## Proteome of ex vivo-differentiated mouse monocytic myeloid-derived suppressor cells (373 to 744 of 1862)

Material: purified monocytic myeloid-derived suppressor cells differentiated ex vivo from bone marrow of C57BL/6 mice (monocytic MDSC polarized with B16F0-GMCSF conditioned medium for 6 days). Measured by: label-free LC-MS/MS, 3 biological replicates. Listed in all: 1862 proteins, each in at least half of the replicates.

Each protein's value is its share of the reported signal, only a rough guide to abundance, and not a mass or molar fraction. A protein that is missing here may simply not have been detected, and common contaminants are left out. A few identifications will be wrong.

gene	protein_name	amount (ppm)
Tpd52	Tumor protein D52	280
Ddost	Dolichyl-diphosphooligosaccharide--protein glycosyltransferase 48 kDa subunit	280
Rps17	Small ribosomal subunit protein eS17	280
Mvp	Major vault protein	280
Glipr2	Golgi-associated plant pathogenesis-related protein 1	280
Nap1l4	Nucleosome assembly protein 1-like 4	270
Hexa	Beta-hexosaminidase subunit alpha	270
Nono	Non-POU domain-containing octamer-binding protein	270
Ywhaq	14-3-3 protein theta	270
Eif3f	Eukaryotic translation initiation factor 3 subunit F	270
Hprt1	Hypoxanthine-guanine phosphoribosyltransferase	270
Psma7	Proteasome subunit alpha type-7	270
Eif2s3x	Eukaryotic translation initiation factor 2 subunit 3, X-linked	260
Rpl23a	Large ribosomal subunit protein uL23	260
Lamp1	Lysosome-associated membrane glycoprotein 1	260
Akr1a1	Aldo-keto reductase family 1 member A1	260
Son	Protein SON	260
Tardbp	TAR DNA-binding protein 43	260
Ogdh	2-oxoglutarate dehydrogenase complex component E1	260
Gnb2	Guanine nucleotide-binding protein G(I)/G(S)/G(T) subunit beta-2	260
Anxa4	Annexin A4	260
Cycs	Cytochrome c, somatic	260
Psmb3	Proteasome subunit beta type-3	260
Stip1	Stress-induced-phosphoprotein 1	260
Cpne3	Copine-3	260
Hadha	Trifunctional enzyme subunit alpha, mitochondrial	250
Npc1	NPC intracellular cholesterol transporter 1	250
Ugp2	UTP--glucose-1-phosphate uridylyltransferase	250
Dpysl2	Dihydropyrimidinase-related protein 2	250
Anp32b	Acidic leucine-rich nuclear phosphoprotein 32 family member B	250
Lbr	Delta(14)-sterol reductase LBR	250
Add3	Gamma-adducin	250
Rpl9	Large ribosomal subunit protein uL6	250
Cox7a2	Cytochrome c oxidase subunit 7A2, mitochondrial	240
Rpl10	Large ribosomal subunit protein uL16	240
Anxa7	Annexin A7	240
Il16	Pro-interleukin-16	240
Psma4	Proteasome subunit alpha type-4	240
Pgm1	Phosphoglucomutase-1	240
Pnkp	Bifunctional polynucleotide phosphatase/kinase	240
Acadl	Long-chain specific acyl-CoA dehydrogenase, mitochondrial	240
Psme1	Proteasome activator complex subunit 1	240
Mapre1	Microtubule-associated protein RP/EB family member 1	230
Pcbp2	Poly(rC)-binding protein 2	230
F13a1	Coagulation factor XIII A chain	230
Rps12	Small ribosomal subunit protein eS12	230
Hars1	Histidine--tRNA ligase, cytoplasmic	230
Rpl3	Large ribosomal subunit protein uL3	230
Napa	Alpha-soluble NSF attachment protein	230
Gpd2	Glycerol-3-phosphate dehydrogenase, mitochondrial	230
Pgm2	Phosphopentomutase	230
Acot7	Cytosolic acyl coenzyme A thioester hydrolase	230
Naca	Nascent polypeptide-associated complex subunit alpha, muscle-specific form	230
Cmpk1	UMP-CMP kinase	230
Eif4a3	Eukaryotic initiation factor 4A-III	230
Stxbp2	Syntaxin-binding protein 2	230
Eif4b	Eukaryotic translation initiation factor 4B	230
Copa	Coatomer subunit alpha	220
Chd4	Chromodomain-helicase-DNA-binding protein 4	220
Mlkl	Mixed lineage kinase domain-like protein	220
Nucb1	Nucleobindin-1	220
Eif4h	Eukaryotic translation initiation factor 4H	220
M6pr	Cation-dependent mannose-6-phosphate receptor	220
Slc25a5	ADP/ATP translocase 2	220
S100a10	Protein S100-A10	220
Gpx1	Glutathione peroxidase 1	220
Park7	Parkinson disease protein 7 homolog	220
Sqor	Sulfide:quinone oxidoreductase, mitochondrial	220
Uggt1	UDP-glucose:glycoprotein glucosyltransferase 1	220
Apobr	Apolipoprotein B receptor	220
Twf2	Twinfilin-2	210
Rpl10a	Large ribosomal subunit protein uL1	210
Mrpl45	Large ribosomal subunit protein mL45	210
Efhd2	EF-hand domain-containing protein D2	210
Tubb6	Tubulin beta-6 chain	210
Dpy30	Protein dpy-30 homolog	210
Etfa	Electron transfer flavoprotein subunit alpha, mitochondrial	210
Rpl26	Large ribosomal subunit protein uL24	210
Cox6c	Cytochrome c oxidase subunit 6C	210
Prkcd	Protein kinase C delta type	210
Uap1l1	UDP-N-acetylhexosamine pyrophosphorylase-like protein 1	200
Msra	Mitochondrial peptide methionine sulfoxide reductase	200
Psmc6	26S proteasome regulatory subunit 10B	200
Dhx58	ATP-dependent RNA helicase DHX58	200
Acaa2	3-ketoacyl-CoA thiolase, mitochondrial	200
Dnm2	Dynamin-2	200
Cdc37	Hsp90 co-chaperone Cdc37	200
Dhrs1	Dehydrogenase/reductase SDR family member 1	200
Rps8	Small ribosomal subunit protein eS8	200
Utp18	U3 small nucleolar RNA-associated protein 18 homolog	200
Arcn1	Coatomer subunit delta	200
Rab1a	Ras-related protein Rab-1A	200
Ap2b1	AP-2 complex subunit beta	190
Rps28	Small ribosomal subunit protein eS28	190
Ilkap	Integrin-linked kinase-associated serine/threonine phosphatase 2C	190
Aaas	Aladin	190
Rps10	Small ribosomal subunit protein eS10	190
Ifitm3	Interferon-induced transmembrane protein 3	190
Arhgap1	Rho GTPase-activating protein 1	190
Mapk3	Mitogen-activated protein kinase 3	190
Mdh1	Malate dehydrogenase, cytoplasmic	190
Eif3i	Eukaryotic translation initiation factor 3 subunit I	190
Snx5	Sorting nexin-5	190
Dld	Dihydrolipoyl dehydrogenase, mitochondrial	190
Sec31b	Protein transport protein Sec31B	190
Prg2	Bone marrow proteoglycan	190
Myo1g	Unconventional myosin-Ig	190
Uqcrc2	Cytochrome b-c1 complex subunit 2, mitochondrial	190
Hmox1	Heme oxygenase 1	190
Gars1	Glycine--tRNA ligase	190
Ugt1a7	UDP-glucuronosyltransferase 1A7	190
Vps35	Vacuolar protein sorting-associated protein 35	180
Prex1	Phosphatidylinositol 3,4,5-trisphosphate-dependent Rac exchanger 1 protein	180
Eif3a	Eukaryotic translation initiation factor 3 subunit A	180
Zyx	Zyxin	180
Ckb	Creatine kinase B-type	180
Eif3b	Eukaryotic translation initiation factor 3 subunit B	180
Aars1	Alanine--tRNA ligase, cytoplasmic	180
Ifitm1	Interferon-induced transmembrane protein 1	180
Trim28	Transcription intermediary factor 1-beta	180
Psmb7	Proteasome subunit beta type-7	180
Actr1a	Alpha-centractin	180
Rdh12	Retinol dehydrogenase 12	180
Myh6	Myosin-6	180
Il36g	Interleukin-36 gamma	180
Commd6	COMM domain-containing protein 6	180
Retnlg	Resistin-like gamma	180
Tmsb10	Thymosin beta-10	180
Immt	MICOS complex subunit Mic60	170
Creg1	Protein CREG1	170
Septin9	Septin-9	170
Lrrc59	Leucine-rich repeat-containing protein 59	170
Rtn4	Reticulon-4	170
Xpo1	Exportin-1	170
Vars1	Valine--tRNA ligase	170
Usp14	Ubiquitin carboxyl-terminal hydrolase 14	170
Stk4	Serine/threonine-protein kinase 4	170
Coro7	Coronin-7	170
Gsto1	Glutathione S-transferase omega-1	170
Plp2	Proteolipid protein 2	170
Rps21	Small ribosomal subunit protein eS21	170
Rpl22	Large ribosomal subunit protein eL22	170
Snap23	Synaptosomal-associated protein 23	170
Manf	Mesencephalic astrocyte-derived neurotrophic factor	170
Septin7	Septin-7	170
Bin2	Bridging integrator 2	170
Surf4	Surfeit locus protein 4	170
Anp32a	Acidic leucine-rich nuclear phosphoprotein 32 family member A	170
Eif3h	Eukaryotic translation initiation factor 3 subunit H	170
Ctsc	Dipeptidyl peptidase 1	170
Mcm3	DNA replication licensing factor MCM3	170
Rac1	Ras-related C3 botulinum toxin substrate 1	170
Psmc2	26S proteasome regulatory subunit 7	160
Rtcb	RNA-splicing ligase RtcB homolog	160
Rpl7a	Large ribosomal subunit protein eL8	160
Atic	Bifunctional purine biosynthesis protein ATIC	160
Ncbp1	Nuclear cap-binding protein subunit 1	160
Aldh3b1	Aldehyde dehydrogenase family 3 member B1	160
Cnn2	Calponin-2	160
Eloc	Elongin-C	160
Lamp2	Lysosome-associated membrane glycoprotein 2	160
Ssr4	Translocon-associated protein subunit delta	160
Stmn1	Stathmin	160
Ahcy	Adenosylhomocysteinase	160
Slc2a3	Solute carrier family 2, facilitated glucose transporter member 3	160
Atp6v0d1	V-type proton ATPase subunit d 1	160
Hsd17b12	Very-long-chain 3-oxoacyl-CoA reductase	160
Apeh	Acylamino-acid-releasing enzyme	160
Tjp1	Tight junction protein 1	160
Sgpl1	Sphingosine-1-phosphate lyase 1	160
Srsf1	Serine/arginine-rich splicing factor 1	160
Mtatp8	ATP synthase F(0) complex subunit 8	160
Nherf1	Na(+)/H(+) exchange regulatory cofactor NHE-RF1	160
Ddx17	Probable ATP-dependent RNA helicase DDX17	160
G3bp1	Ras GTPase-activating protein-binding protein 1	160
Phb2	Prohibitin-2	160
Cyc1	Cytochrome c1, heme protein, mitochondrial	150
Snx2	Sorting nexin-2	150
Rps6ka4	Ribosomal protein S6 kinase alpha-4	150
Syncrip	Heterogeneous nuclear ribonucleoprotein Q	150
Gusb	Beta-glucuronidase	150
Usp5	Ubiquitin carboxyl-terminal hydrolase 5	150
Fabp5	Fatty acid-binding protein 5	150
Actbl2	Beta-actin-like protein 2	150
Psmc3	26S proteasome regulatory subunit 6A	150
Arap1	Arf-GAP with Rho-GAP domain, ANK repeat and PH domain-containing protein 1	150
Gm2a	Ganglioside GM2 activator	150
Bcat2	Branched-chain-amino-acid aminotransferase, mitochondrial	150
Fcer1g	High affinity immunoglobulin epsilon receptor subunit gamma	150
Psmc4	26S proteasome regulatory subunit 6B	150
Parp4	Protein mono-ADP-ribosyltransferase PARP4	150
Rab11b	Ras-related protein Rab-11B	140
Adss1	Adenylosuccinate synthetase isozyme 1	140
Chmp4b	Charged multivesicular body protein 4b	140
Plin2	Perilipin-2	140
Rps11	Small ribosomal subunit protein uS17	140
Pck2	Phosphoenolpyruvate carboxykinase [GTP], mitochondrial	140
Alyref	THO complex subunit 4	140
Fh	Fumarate hydratase, mitochondrial	140
Eprs1	Bifunctional glutamate/proline--tRNA ligase	140
Mapk1	Mitogen-activated protein kinase 1	140
Vdac3	Non-selective voltage-gated ion channel VDAC3	140
Uba2	SUMO-activating enzyme subunit 2	140
Idi1	Isopentenyl-diphosphate Delta-isomerase 1	140
Acod1	Cis-aconitate decarboxylase	140
Idh3a	Isocitrate dehydrogenase [NAD] subunit alpha, mitochondrial	140
Rps18	Small ribosomal subunit protein uS13	140
Kars1	Lysine--tRNA ligase	140
S100a4	Protein S100-A4	140
Hsd17b4	Peroxisomal multifunctional enzyme type 2	140
Nme2	Nucleoside diphosphate kinase B	140
Ptk2b	Protein-tyrosine kinase 2-beta	130
Ctsa	Lysosomal protective protein	130
Napsa	Napsin-A	130
Hmgcl	Hydroxymethylglutaryl-CoA lyase, mitochondrial	130
Rab14	Ras-related protein Rab-14	130
Nup85	Nuclear pore complex protein Nup85	130
Ptpn1	Tyrosine-protein phosphatase non-receptor type 1	130
Mmp8	Neutrophil collagenase	130
Oat	Ornithine aminotransferase, mitochondrial	130
Thrap3	Thyroid hormone receptor-associated protein 3	130
Btf3	Transcription factor BTF3	130
Nampt	Nicotinamide phosphoribosyltransferase	130
Cyb5r3	NADH-cytochrome b5 reductase 3	130
Ilk	Scaffold protein ILK	130
Emb	Embigin	130
Nans	N-acetylneuraminate-9-phosphate synthase	130
Psmc5	26S proteasome regulatory subunit 8	130
Cpne1	Copine-1	130
Eif3e	Eukaryotic translation initiation factor 3 subunit E	130
Gpsm3	G-protein-signaling modulator 3	130
Sdha	Succinate dehydrogenase [ubiquinone] flavoprotein subunit, mitochondrial	130
Ftl1	Ferritin light chain 1	130
Cep250	Centrosome-associated protein CEP250	130
Uqcrc1	Cytochrome b-c1 complex subunit 1, mitochondrial	130
Scamp2	Secretory carrier-associated membrane protein 2	130
Copb1	Coatomer subunit beta	130
Rpl8	Large ribosomal subunit protein uL2	130
Slc3a2	Amino acid transporter heavy chain SLC3A2	130
Rab6a	Ras-related protein Rab-6A	120
Ethe1	Persulfide dioxygenase ETHE1, mitochondrial	120
Srsf7	Serine/arginine-rich splicing factor 7	120
Rps5	Small ribosomal subunit protein uS7	120
Kctd12	BTB/POZ domain-containing protein KCTD12	120
Pfkl	ATP-dependent 6-phosphofructokinase, liver type	120
Atp1a1	Sodium/potassium-transporting ATPase subunit alpha-1	120
St13	Hsc70-interacting protein	120
Ndufs1	NADH-ubiquinone oxidoreductase 75 kDa subunit, mitochondrial	120
Ddt	D-dopachrome decarboxylase	120
Eftud2	116 kDa U5 small nuclear ribonucleoprotein component	120
Cox6b1	Cytochrome c oxidase subunit 6B1	120
Hsd17b10	3-hydroxyacyl-CoA dehydrogenase type-2	120
Siglec1	Sialoadhesin	120
Xpnpep1	Xaa-Pro aminopeptidase 1	120
Clta	Clathrin light chain A	120
Lipa	Lysosomal acid lipase/cholesteryl ester hydrolase	120
Eif3d	Eukaryotic translation initiation factor 3 subunit D	120
Hist1h2bp	Histone H2B type 1-P	120
Thy1	Thy-1 membrane glycoprotein	120
Psmc1	26S proteasome regulatory subunit 4	120
Prpf8	Pre-mRNA-processing-splicing factor 8	120
Flii	Protein flightless-1 homolog	120
Srsf2	Serine/arginine-rich splicing factor 2	120
Slc25a12	Electrogenic aspartate/glutamate antiporter SLC25A12, mitochondrial	120
Stk26	Serine/threonine-protein kinase 26	120
Psmd1	26S proteasome non-ATPase regulatory subunit 1	120
Psmd13	26S proteasome non-ATPase regulatory subunit 13	120
Stx7	Syntaxin-7	120
Niban2	Protein Niban 2	120
Hnrnpul2	Heterogeneous nuclear ribonucleoprotein U-like protein 2	120
Gfus	GDP-L-fucose synthase	120
Ctss	Cathepsin S	110
Psmb2	Proteasome subunit beta type-2	110
Rpl24	Large ribosomal subunit protein eL24	110
Hck	Tyrosine-protein kinase HCK	110
Psmd4	26S proteasome non-ATPase regulatory subunit 4	110
Nmes1	Normal mucosa of esophagus-specific gene 1 protein	110
Mapk14	Mitogen-activated protein kinase 14	110
Psmd11	26S proteasome non-ATPase regulatory subunit 11	110
Ndufa9	NADH dehydrogenase [ubiquinone] 1 alpha subcomplex subunit 9, mitochondrial	110
Hadhb	Trifunctional enzyme subunit beta, mitochondrial	110
Dhx9	ATP-dependent RNA helicase A	110
Gatm	Glycine amidinotransferase, mitochondrial	110
Rpl32	Large ribosomal subunit protein eL32	110
Rpl17	Large ribosomal subunit protein uL22	110
Tapbp	Tapasin	110
H2-D1	H-2 class I histocompatibility antigen, D-B alpha chain	110
Otub1	Ubiquitin thioesterase OTUB1	110
Hsd11b1	11-beta-hydroxysteroid dehydrogenase 1	110
Sptbn1	Spectrin beta chain, non-erythrocytic 1	110
Tpp1	Tripeptidyl-peptidase 1	110
Macf1	Microtubule-actin cross-linking factor 1, isoforms 1/2/3/4	110
Il1rn	Interleukin-1 receptor antagonist protein	110
Cd36	Platelet glycoprotein 4	110
Acaa1a	3-ketoacyl-CoA thiolase A, peroxisomal	110
Ssb	Lupus La protein homolog	110
Pdcd6	Programmed cell death protein 6	110
Anpep	Aminopeptidase N	110
Uba6	Ubiquitin-like modifier-activating enzyme 6	110
Vsir	V-type immunoglobulin domain-containing suppressor of T-cell activation	110
Hmga1	High mobility group protein HMG-I/HMG-Y	110
Rpl13a	Large ribosomal subunit protein uL13	110
Rnf40	E3 ubiquitin-protein ligase BRE1B	110
Rbmxl1	RNA binding motif protein, X-linked-like-1	110
Fam107b	Protein FAM107B	110
Rsu1	Ras suppressor protein 1	110
Msr1	Macrophage scavenger receptor types I and II	110
Wipf1	WAS/WASL-interacting protein family member 1	110
Pcmt1	Protein-L-isoaspartate(D-aspartate) O-methyltransferase	110
Npc2	NPC intracellular cholesterol transporter 2	110
Pitpna	Phosphatidylinositol transfer protein alpha isoform	110
Grpel1	GrpE protein homolog 1, mitochondrial	110
Tmed9	Transmembrane emp24 domain-containing protein 9	110
Tufm	Elongation factor Tu, mitochondrial	110
Dlst	Dihydrolipoyllysine-residue succinyltransferase component of 2-oxoglutarate dehydrogenase complex, mitochondrial	110
Got1	Aspartate aminotransferase, cytoplasmic	110
Gmfb	Glia maturation factor beta	110
Nat10	RNA cytidine acetyltransferase	110
Ptpa	Serine/threonine-protein phosphatase 2A activator	110
Sdcbp	Syntenin-1	100
Rpl21	Large ribosomal subunit protein eL21	100
Srrm2	Serine/arginine repetitive matrix protein 2	100
Abi1	Abl interactor 1	100
Snrpd1	Small nuclear ribonucleoprotein Sm D1	100
Rps23	Small ribosomal subunit protein uS12	100
Capn1	Calpain-1 catalytic subunit	100
Rab1b	Ras-related protein Rab-1B	100
Sirpa	Tyrosine-protein phosphatase non-receptor type substrate 1	100
Rab8a	Ras-related protein Rab-8A	100
Psmd7	26S proteasome non-ATPase regulatory subunit 7	100
Cux1	Protein CASP	100
Rnpep	Aminopeptidase B	100
Nceh1	Neutral cholesterol ester hydrolase 1	100
Snrpg	Small nuclear ribonucleoprotein G	100
Aldh18a1	Delta-1-pyrroline-5-carboxylate synthase	100
Srsf10	Serine/arginine-rich splicing factor 10	100
Eif4g1	Eukaryotic translation initiation factor 4 gamma 1	100
Mob1b	MOB kinase activator 1B	100
Eif5b	Eukaryotic translation initiation factor 5B	100
Nsf	Vesicle-fusing ATPase	100
Rap1a	Ras-related protein Rap-1A	100
Rps13	Small ribosomal subunit protein uS15	100
Eif3l	Eukaryotic translation initiation factor 3 subunit L	100
Ptbp3	Polypyrimidine tract-binding protein 3	100
Rap1b	Ras-related protein Rap-1b	100
Txn	Thioredoxin	100
Ppp2cb	Serine/threonine-protein phosphatase 2A catalytic subunit beta isoform	100
Ndufa4	Cytochrome c oxidase subunit NDUFA4	100
Snrpe	Small nuclear ribonucleoprotein E	100
Xdh	Xanthine dehydrogenase/oxidase	100
Impa1	Inositol monophosphatase 1	100
Sdf2l1	Stromal cell-derived factor 2-like protein 1	100
Snrpb	Small nuclear ribonucleoprotein-associated protein B	99
Flot1	Flotillin-1	99
Txnl1	Thioredoxin-like protein 1	99
Banf1	Barrier-to-autointegration factor	98
Mrc1	Macrophage mannose receptor 1	98
Diaph1	Protein diaphanous homolog 1	98
Map4	Microtubule-associated protein 4	97
Ruvbl2	RuvB-like 2	97
Eif3g	Eukaryotic translation initiation factor 3 subunit G	97
Nars1	Asparagine--tRNA ligase, cytoplasmic	97
Sdccag8	Serologically defined colon cancer antigen 8 homolog	97
Xab2	Pre-mRNA-splicing factor SYF1	97
Snrpd3	Small nuclear ribonucleoprotein Sm D3	97
Ddx46	Probable ATP-dependent RNA helicase DDX46	97
Rab32	Ras-related protein Rab-32	97
Sf1	Splicing factor 1	97
Hnrnpa0	Heterogeneous nuclear ribonucleoprotein A0	97
Mthfd1	C-1-tetrahydrofolate synthase, cytoplasmic	96
Grb2	Growth factor receptor-bound protein 2	96
Lamtor4	Ragulator complex protein LAMTOR4	96